**Trmt112 – Multifunctional methyltransferase subunit TRM112-like protein in Mus musculus**

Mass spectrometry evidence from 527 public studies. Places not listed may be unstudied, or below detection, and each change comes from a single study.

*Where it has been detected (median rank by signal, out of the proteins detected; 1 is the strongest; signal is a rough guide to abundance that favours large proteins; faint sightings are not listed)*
  Hoxb8 progenitor cells — rank 36 of 4800 (1 study)
  Hoxb8-derived neutrophils — rank 210 of 3900 (1 study)
  spermatocytes — rank 280 of 7000 (1 study)
  mast cells — rank 370 of 6600 (1 study)
  lung adenocarcinoma cells — rank 500 of 5500 (1 study)
  Hepa 1-6 cells — rank 560 of 6100 (2 studies, 320 to 790)
  oocytes and preimplantation embryos — rank 440 of 2600 (1 study)
  neural stem cells — rank 580 of 4000 (3 studies, 580 to 1200)
  neuroblastoma tumor — rank 840 of 8200 (2 studies, 810 to 880)
  small cell lung cancer cells — rank 710 of 5700 (1 study)
  round spermatids — rank 750 of 6100 (2 studies, 560 to 940)
  CD4+ T cells — rank 800 of 6600 (8 studies, middle half 690 to 1900)
  dentate gyrus granule cell layer — rank 610 of 3700 (1 study)
  pancreatic cancer cells — rank 860 of 7100 (1 study)
  renal proximal tubule cells — rank 470 of 2000 (1 study)
  bone marrow inflammatory monocytes — rank 890 of 6700 (1 study)
  embryonic cerebral cortex — rank 870 of 6200 (2 studies, 800 to 930)
  AML12 cells — rank 720 of 4100 (3 studies, 460 to 1700)
  hematopoietic progenitor cells — rank 920 of 6600 (1 study)
  forearm bone — rank 910 of 6400 (1 study)
  peritoneal macrophages — rank 950 of 6800 (1 study)
  hippocampal CA pyramidal cell layer — rank 710 of 3800 (1 study)
  reprogrammed hepatocytes — rank 730 of 3800 (1 study)
  pelvis — rank 930 of 6100 (1 study)
  Pfa1 embryonic fibroblasts — rank 520 of 1900 (1 study)
  pre-B cells — rank 670 of 3000 (2 studies, 540 to 800)
  spinal cord stem cell cultures — rank 1100 of 7700 (1 study)
  Renca cells — rank 380 of 920 (1 study)
  CD8+ T cells — rank 1000 of 6500 (14 studies, middle half 770 to 1400)
  femur — rank 780 of 3700 (2 studies, 750 to 810)
  pluripotent stem cells — rank 1100 of 7000 (1 study)
  hematopoietic stem cells — rank 920 of 5100 (2 studies, 750 to 1100)
  Ba/F3 cells — rank 910 of 4900 (3 studies, 820 to 1300)
  blood progenitor cells — rank 1200 of 8300 (1 study)
  AML cells — rank 980 of 5600 (1 study)
  GT1-7 cells — rank 800 of 3700 (1 study)
  spleen — rank 1200 of 7500 (9 studies, middle half 810 to 1600)
  neural progenitor cells — rank 910 of 4600 (2 studies, 690 to 1100)
  Pfa1 cells — rank 850 of 4100 (1 study)
  splenic red pulp macrophages — rank 1100 of 6400 (1 study)
  morula — rank 890 of 4300 (2 studies, 770 to 1000)
  neocortex — rank 980 of 5100 (1 study)
  activated T cells — rank 660 of 2300 (1 study)
  marginal zone B cells — rank 970 of 4900 (1 study)
  splenic marginal zone B cells — rank 980 of 4900 (1 study)
  spermatogonia — rank 1100 of 5900 (2 studies, 240 to 1900)
  BV-2 cells — rank 1100 of 6000 (5 studies, 360 to 1800)
  embryo — rank 1100 of 5400 (2 studies, 1000 to 1100)
  blastocyst — rank 950 of 4200 (5 studies, 220 to 1300)
  immortalized bone marrow-derived macrophages — rank 990 of 4400 (5 studies, 290 to 2400)
  preCFU-E bone marrow progenitors — rank 1000 of 4400 (1 study)
  granulosa cells — rank 850 of 3200 (1 study)
  retinal progenitor cells — rank 1000 of 4700 (1 study)
  fetal liver HSPCs — rank 940 of 3800 (1 study)
  intestinal crypts — rank 990 of 4100 (1 study)
  cardiac outflow tract — rank 1200 of 6200 (1 study)
  astrocytes — rank 1300 of 6800 (2 studies, 850 to 1700)
  LSK hematopoietic stem and progenitor cells — rank 610 of 1500 (1 study)
  embryonic stem cells — rank 1100 of 4900 (26 studies, middle half 870 to 1400)
  spleen T cells — rank 910 of 3300 (1 study)
  macrophages — rank 1200 of 5500 (2 studies, 900 to 1500)
  γδT17 cells — rank 1300 of 6100 (1 study)
  activated B cells — rank 1500 of 7800 (2 studies, 1200 to 1800)
  naive CD4+ T cells — rank 970 of 3100 (1 study)
  calvarial osteoblasts — rank 1200 of 4800 (1 study)
  blood plasma — rank 670 of 1400 (2 studies, 260 to 1100)
  preMegE bone marrow progenitors — rank 1200 of 4200 (1 study)
  gonadal white adipocytes — rank 1600 of 7600 (1 study)
  somites — rank 1600 of 7500 (1 study)
  thymus — rank 1600 of 7800 (3 studies, 1200 to 4200)
  intestine — rank 1600 of 7800 (2 studies, 1000 to 2200)
  posterior presomitic mesoderm — rank 1600 of 7400 (1 study)
  microglia — rank 1400 of 6100 (8 studies, middle half 1100 to 1800)
  LM3 cells — rank 1400 of 5800 (1 study)
  pancreatic islets — rank 1500 of 7200 (4 studies, 1000 to 4800)
  epididymal white adipose tissue — rank 1400 of 6200 (3 studies, 1300 to 2300)
  aorta — rank 1200 of 4400 (3 studies, 1100 to 1900)
  subcutaneous white adipose tissue — rank 1600 of 6900 (2 studies, 1300 to 1800)
  dentate gyrus — rank 1200 of 3800 (2 studies, 1000 to 1300)
  paw skin — rank 1600 of 6900 (2 studies, 1400 to 1800)
  RAW264.7 cells — rank 1400 of 5100 (4 studies, 420 to 2700)
  head — rank 1500 of 5800 (1 study)
  bone marrow-derived macrophages (Mus musculus with Mycobacterium avium) — rank 900 of 2100 (1 study)
  anterior presomitic mesoderm — rank 1700 of 7500 (1 study)
  embryonic fibroblasts — rank 1500 of 5500 (23 studies, middle half 1300 to 2300)
  leukemia stem cells — rank 1500 of 6100 (2 studies, 1300 to 1800)
  BMA3.1A7 cells — rank 1500 of 5500 (1 study)
  pancreatic beta cells — rank 1100 of 2700 (2 studies, 360 to 1800)
  cytotoxic T cells — rank 1600 of 6600 (5 studies, 1200 to 1900)
  3T3-L1 adipocytes — rank 1100 of 3000 (1 study)
  CGR8 cells — rank 1600 of 6000 (1 study)
  iKras PDAC cells — rank 1500 of 5100 (1 study)
  bone marrow — rank 1600 of 5800 (2 studies, 1400 to 1800)
  mIMCD-3 cells — rank 1500 of 5100 (2 studies, 1400 to 1600)
  primary myoblasts — rank 1500 of 5000 (2 studies, 990 to 2100)
  bEnd.3 cells — rank 1600 of 5300 (2 studies, 1500 to 1700)
  C2C12 myotubes — rank 1300 of 3700 (4 studies, 350 to 2000)
  cortical cultures — rank 1100 of 2700 (2 studies, 190 to 2100)
  alveolar macrophages — rank 1400 of 4000 (1 study)
  stomach — rank 2000 of 8000 (2 studies, 1700 to 2300)
  CT26 cells — rank 1000 of 2100 (1 study)
  T-cell blasts — rank 1400 of 4100 (1 study)
  T cells — rank 1800 of 6100 (3 studies, 980 to 1900)
  hypothalamus — rank 1800 of 6200 (6 studies, 610 to 3900)
  gastruloids — rank 1600 of 5000 (1 study)
  8-cell embryo — rank 1400 of 3900 (2 studies, 1200 to 1600)
  Hoxb8-derived macrophages — rank 1700 of 5100 (2 studies, 1200 to 2100)
  olfactory bulb — rank 1400 of 3600 (1 study)
  MutuDC cells — rank 1900 of 6400 (1 study)
  primary hepatocytes — rank 1600 of 4900 (2 studies, 510 to 2700)
  ovary — rank 1900 of 6900 (2 studies, 1600 to 2300)
  hepatoma cells — rank 2200 of 8600 (1 study)
  activated splenocytes — rank 1700 of 5000 (1 study)
  ileum — rank 1800 of 6100 (1 study)
  late 1-cell embryo — rank 1700 of 5200 (2 studies, 900 to 2600)
  splenic CD4+ T cells — rank 980 of 1700 (1 study)
  pancreatic epithelial cells — rank 1800 of 5400 (1 study)
  distal colon — rank 1900 of 6000 (1 study)
  Neuro-2a cells — rank 1700 of 5200 (4 studies, 470 to 2100)
  MII oocytes — rank 1800 of 5200 (2 studies, 1300 to 2200)
  retina — rank 1600 of 4500 (8 studies, middle half 1300 to 1700)
  cortex — rank 2000 of 6700 (1 study)
  IMG microglial cells — rank 2200 of 7700 (2 studies, 1500 to 2800)
  proximal colon — rank 1900 of 5900 (1 study)
  Paneth cells (Mus musculus with Salmonella enterica) — rank 1700 of 4600 (1 study)
  Paneth cells — rank 1700 of 4600 (1 study)
  kidney medullary cells — rank 1600 of 4200 (1 study)
  muscle stem cells — rank 1900 of 5900 (2 studies, 1500 to 2300)
  pancreatic cancer organoids — rank 1800 of 5100 (1 study)
  full-grown oocytes — rank 1500 of 3400 (1 study)
  immortalized macrophages — rank 1500 of 3400 (2 studies, 860 to 2100)
  liver-recruited macrophages — rank 1700 of 4600 (1 study)
  intestinal epithelial cells — rank 2200 of 7300 (1 study)
  NIH-3T3 cells — rank 1700 of 4600 (8 studies, middle half 1300 to 2300)
  mammary tumor cells — rank 1300 of 2800 (2 studies, 1200 to 1500)
  nucleus accumbens — rank 1900 of 5400 (1 study)
  sciatic nerve — rank 2100 of 6400 (5 studies, 1200 to 3500)
  late 2-cell embryo — rank 1900 of 5200 (2 studies, 1100 to 2600)
  skeletal muscle — rank 1600 of 3800 (7 studies, 1300 to 2500)
  tibialis anterior muscle — rank 1200 of 1900 (1 study)
  induced regulatory T cells — rank 1600 of 3800 (1 study)
  oocytes — rank 1600 of 3700 (3 studies, 830 to 1700)
  prostate — rank 1500 of 3100 (2 studies)
  intestinal organoids — rank 1800 of 4600 (3 studies, 1100 to 2100)
  MPC3 cells — rank 1400 of 2500 (1 study)
  calvaria — rank 1900 of 4600 (1 study)
  peritoneal exudate cells — rank 1900 of 4700 (1 study)
  bone marrow pro/pre-B cells — rank 1800 of 4200 (1 study)
  bone marrow monocytes — rank 1800 of 4100 (1 study)
  reticulocytes — rank 1300 of 1900 (1 study)
  KPK cells — rank 1700 of 3700 (1 study)
  peripheral nerve — rank 1600 of 2900 (1 study)
  brain endothelial cells — rank 2200 of 5500 (3 studies, 2000 to 2900)
  osteoclasts — rank 1700 of 3400 (1 study)
  quadriceps muscle — rank 2000 of 4700 (2 studies, 1400 to 2600)
  MEF cells — rank 2100 of 5100 (1 study)
  rectus femoris muscle — rank 1500 of 2700 (1 study)
  kidney — rank 2400 of 6600 (13 studies, middle half 1800 to 3100)
  testis — rank 2600 of 7800 (4 studies, 610 to 3400)
  jejunum — rank 2200 of 5400 (3 studies, 1600 to 2200)
  liver — rank 2100 of 5200 (63 studies, middle half 1500 to 2700)
  bone marrow-derived macrophages — rank 2200 of 5600 (10 studies, middle half 1800 to 3800)
  Th17 cells — rank 2000 of 4600 (2 studies, 1200 to 2800)
  dorsal root ganglion — rank 2800 of 8800 (2 studies, 2500 to 3100)
  pancreas — rank 2600 of 7400 (2 studies, 2400 to 2800)
  cortical cultures (Mus musculus with Human alphaherpesvirus 1) — rank 1900 of 4100 (1 study)
  colon — rank 2600 of 7500 (5 studies, 1900 to 4200)
  soleus muscle — rank 2000 of 4200 (5 studies, 850 to 3200)
  hepatocytes — rank 1900 of 3900 (5 studies, 330 to 4500)
  right atrium — rank 2300 of 5500 (1 study)
  brown adipose tissue — rank 2300 of 5600 (4 studies, 1800 to 3400)
  embryo head — rank 2600 of 7400 (1 study)
  heart left ventricle — rank 2000 of 4200 (1 study)
  peritoneal mast cells — rank 2100 of 4700 (1 study)
  glomerulus — rank 2500 of 6300 (3 studies, 610 to 4000)
  muscle-tendon junction — rank 1800 of 3400 (1 study)
  lung tumor — rank 2200 of 5000 (2 studies, 1900 to 2600)
  preosteoclasts — rank 2400 of 5600 (1 study)
  Y1 cells — rank 1900 of 3400 (1 study)
  cardiomyocytes — rank 2400 of 5800 (2 studies, 1900 to 3000)
  gastrocnemius muscle — rank 2100 of 4100 (3 studies, 1000 to 2300)
  cecum — rank 2100 of 4200 (1 study)
  C2C12 cells — rank 2500 of 6100 (2 studies, 1100 to 4000)
  brain — rank 2500 of 5900 (25 studies, middle half 2100 to 3200)
  lens — rank 1800 of 3100 (2 studies, 1800 to 1900)
  cortical GFP-negative cells — rank 1900 of 3200 (1 study)
  hippocampus — rank 2500 of 5500 (17 studies, middle half 1900 to 2700)
  cerebellum — rank 2600 of 6000 (4 studies, 1900 to 3900)
  left ventricle — rank 2400 of 5100 (2 studies, 1800 to 3100)
  cortical neurons — rank 2600 of 5800 (6 studies, 37 to 4000)
  NCU10K cells — rank 2000 of 3600 (1 study)
  spinal cord macrophages — rank 3100 of 8400 (1 study)
  cerebral cortex — rank 2800 of 6800 (5 studies, 1700 to 3700)
  heart — rank 2400 of 4900 (13 studies, middle half 1800 to 2800)
  spinal cord — rank 2600 of 5400 (2 studies, 2200 to 2900)
  spinal cord neural stem cells — rank 2600 of 5400 (1 study)
  natural killer cells — rank 2400 of 4600 (1 study)
  frontal cortex — rank 2300 of 4200 (1 study)
  right ventricle — rank 2600 of 5000 (2 studies, 2400 to 2700)
  lung — rank 2900 of 6300 (13 studies, middle half 2500 to 3500)
  ML-1 cells — rank 3100 of 7000 (1 study)
  cortical neurons (Mus musculus with West Nile virus) — rank 2600 of 4800 (1 study)
  fibroblasts — rank 3100 of 6400 (2 studies, 2000 to 4100)
  forepaw — rank 2300 of 3500 (1 study)
  KP-1 cells — rank 2300 of 3600 (1 study)
  B cells — rank 3200 of 6800 (2 studies, 2800 to 3600)
  skin fibroblasts — rank 2900 of 5400 (1 study)
  CLU177 cells — rank 2500 of 4100 (1 study)
  back skin — rank 2400 of 3600 (1 study)
  striatum — rank 2700 of 4700 (3 studies, 2600 to 2900)
  hippocampal neurons — rank 3400 of 7300 (2 studies, 3300 to 3500)
  left atrium — rank 3000 of 5500 (1 study)
  cortico-hippocampal neurons — rank 2500 of 3800 (1 study)
  sublingual gland — rank 2600 of 3900 (1 study)
  Th2 cells — rank 3600 of 7200 (2 studies, 3300 to 3800)
  pericytes — rank 3100 of 5000 (1 study)
  corpus callosum — rank 3100 of 5100 (2 studies, 3000 to 3200)
  kidney tubules — rank 3600 of 6600 (1 study)
  primary neurons — rank 4300 of 9200 (1 study)
  thalamus — rank 4200 of 8800 (1 study)
  B16 cells — rank 3400 of 5600 (1 study)
  LLC cells — rank 3400 of 5500 (1 study)
  liver sinusoidal endothelial cells — rank 3700 of 6500 (1 study)
  prefrontal cortex — rank 3700 of 6200 (1 study)
  small intestine — rank 4000 of 6900 (1 study)
  MH22a cells — rank 3900 of 6300 (1 study)
  adipose tissue — rank 4200 of 6500 (1 study)
  forebrain — rank 4500 of 7600 (1 study)
  B16-F10 cells — rank 4500 of 7400 (1 study)
  lymph node T cells — rank 4400 of 7000 (1 study)
  E0771 cells — rank 4100 of 6000 (1 study)
  podocytes — rank 4800 of 7400 (1 study)
  N9 microglia — rank 4400 of 6300 (1 study)
  colon epithelial cells — rank 4600 of 6800 (3 studies, 750 to 5400)
  kidney glomerulus — rank 5400 of 8800 (1 study)
  lung fibroblasts — rank 4900 of 7100 (1 study)
  MIN6 cells — rank 5700 of 8300 (1 study)

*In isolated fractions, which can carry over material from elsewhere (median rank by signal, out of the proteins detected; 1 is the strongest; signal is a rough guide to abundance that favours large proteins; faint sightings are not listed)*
  brain endothelial cells, extracellular vesicles — rank 360 of 4900 (1 study)
  iKras PDAC cells, OOPS organic phase — rank 420 of 2600 (1 study)
  bone marrow, cytoplasm — rank 760 of 7300 (1 study)
  kidney, nuclear extract — rank 920 of 7200 (1 study)
  embryonic stem cells, cytosol — rank 700 of 3300 (1 study)
  stem cells, chromatin — rank 890 of 4300 (1 study)
  cortical neuron soma, soma — rank 1100 of 5800 (1 study)
  liver, nuclear extract — rank 1200 of 6500 (1 study)
  J774 macrophages, light membranes — rank 880 of 3100 (1 study)
  cancer-associated fibroblasts, culture medium — rank 940 of 3400 (1 study)
  bone marrow, membranes — rank 1500 of 8500 (1 study)
  lung, nuclear extract — rank 1500 of 7400 (1 study)
  embryonic stem cells, nucleus — rank 1300 of 5400 (2 studies, 1100 to 1500)
  mesothelial cells, cytosol — rank 1200 of 4200 (1 study)
  embryonic stem cells, chromatin — rank 1400 of 5700 (2 studies, 780 to 2100)
  bone marrow neutrophils, neutrophil extracellular traps — rank 1300 of 4600 (1 study)
  brain microvessels, microvascular fragments — rank 2500 of 9100 (1 study)

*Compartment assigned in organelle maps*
  cytosol — RAW264.7 cells
  cytoplasm — liver

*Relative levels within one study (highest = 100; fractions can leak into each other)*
  left ventricle 100, right atrium 66, right ventricle 48, left atrium 34
  thymus 100, spleen 95
  paw skin 100, dorsal root ganglion 64, dorsal spinal cord 62, sciatic nerve 39
  fractions of neural stem cells: cytosol 100, whole 56, nucleus 8
  fractions of 4T1 cells: blebbisomes 100, large extracellular vesicles 66, motile vesicles 57, small extracellular vesicles 42, down to 2800 g pellet 41

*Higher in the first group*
  activated vs naive — primary B cells from mouse lymph nodes — 7.2x (n=3)
  anti-CD40 (40 h) vs naive — B cells purified from lymph nodes of adult C57BL/6 mice — 1.7x (n=3)
  anti-IgM + anti-CD40 (40 h) vs naive — B cells purified from lymph nodes of adult C57BL/6 mice — 1.9x (n=3)
  anti-IgM + anti-CD40 + IL-4 (40 h) vs naive — B cells purified from lymph nodes of adult C57BL/6 mice — 2.3x (n=3)
  anti-IgM + IL-4 (40 h) vs naive — B cells purified from lymph nodes of adult C57BL/6 mice — 2.3x (n=3)
  blastocyst vs full-grown oocyte — blastocysts from C57BL/6J female x PWK/PhJ male mice, cultured in vitro from 8-cell embryos vs full-grown oocytes of C57BL/6J female mice — 2.2x (n=2)
  DSS colitis day 38 vs healthy — decellularized extracellular matrix of colon from mice — 3.1x (n=5)
  120 h vs 0 h — mouse embryonic stem cell-derived gastruloids — 1.7x (n=3)
  heterozygous Chchd10 mutant knock-in vs wild type — heart tissue of mice — 1.7x (n=4)
  LPS (6 h) vs untreated, in MARCKS knockout cells — immortalized mouse macrophages with CRISPR MARCKS knockout — 1.8x (n=3)
  ischemia-reperfusion injury vs sham, both on control diet — kidney of male mice — 1.7x (n=3)
  valinomycin vs vehicle — mouse NIH-3T3 fibroblasts — 1.9x (n=3)
  round spermatids vs late diplotene spermatocytes — sorted male germ cells from mouse testis — 2.3x (n=3)

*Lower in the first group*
  wild-type C. rodentium-attached cells (6 dpi) vs uninfected — EpCAM+ colonic epithelial cells sorted from distal colon of C57BL/6 mice — 1.6x (n=3)
  CRM12 C. rodentium-attached cells (6 dpi) vs uninfected — EpCAM+ colonic epithelial cells sorted from distal colon of C57BL/6 mice — 1.7x (n=3)
  C. rodentium-attached vs non-attached cells, wild-type infection at 6 dpi — EpCAM+ colonic epithelial cells sorted from distal colon of C57BL/6 mice — 1.6x (n=3)
  C. rodentium-attached vs non-attached cells, CRM12 infection at 6 dpi — EpCAM+ colonic epithelial cells sorted from distal colon of C57BL/6 mice — 1.6x (n=3)
  2iL to serum/LIF for 3 days vs 2iL — mouse E14Tg2a embryonic stem cells — 1.7x (n=3)
  day 4 neutrophils vs day 0 progenitors, control cells — neutrophils differentiated from mouse Hoxb8 cells for 4 days vs mouse Hoxb8 cell-derived progenitors, before differentiation — 2.8x (n=3)
  LPS (100 ng/ml, 24 h) vs untrained — macrophages differentiated in culture from mouse Hoxb8 progenitors with M-CSF — 1.7x (n=4)
  poly(I:C) (10 µg/ml, 24 h) vs untrained — macrophages differentiated in culture from mouse Hoxb8 progenitors with M-CSF — 1.6x (n=4)
  IgE and IL-33 vs untreated — cultured primary mouse mast cells — 1.6x (n=4)
  APP NL-G-F knock-in vs wild type, 12 months old — CD11b-positive microglia isolated from cerebrum of mice — 1.5x (n=3)
  postnatal day 5 vs day 2 — oocytes isolated from mouse ovaries — 2.1x (n=6)
  zygotene vs leptotene spermatocytes — sorted male germ cells from mouse testis — 2.7x (n=3)
  fluvastatin pre-treatment vs none, both LPS + IL-4 in normal medium — splenic B cells from adult C57BL/6J mice — 2.7x (n=4)

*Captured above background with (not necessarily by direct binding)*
  wild-type Morc3-3xFLAG rescue pull-down vs untagged control pull-down — anti-FLAG pull-downs from crosslinked chromatin of mouse embryonic stem cells — quantified only in Morc3 wt rescue (n=3)
  probe 3ha-labelled enrichment vs no-probe control — streptavidin enrichments from pieces of mouse liver incubated with clickable probes — 3.5x (n=6)

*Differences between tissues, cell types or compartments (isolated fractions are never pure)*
  MoVes vs small EVs — extracellular vesicles from mouse 4T1 breast cancer cells — 1.5x higher (n=3)
  brain capillary fraction vs whole brain lysate — Mus musculus — 2.8x lower (n=4)
  left atrium vs left ventricle — heart tissue of mice — 2.9x lower (n=3)
  nucleus vs whole cell input — mouse neural stem cells — 6x lower (n=4)
  nucleus vs cytosol — mouse neural stem cells — 10x lower (n=4)
  pDC vs cDC1 — Mus musculus — 2.8x lower (n=4)
  TIS vs parental cell lysate — Mus musculus T-cell blasts — 9.2x lower (n=3)
  exosomes vs parental cell lysate — Mus musculus T-cell blasts — 270x lower (n=3)
  TIS vs parental cell lysate — Mus musculus T-cell blasts — 110x lower (n=3)
  exosomes vs parental cell lysate — Mus musculus T-cell blasts — 7.9x lower (n=3)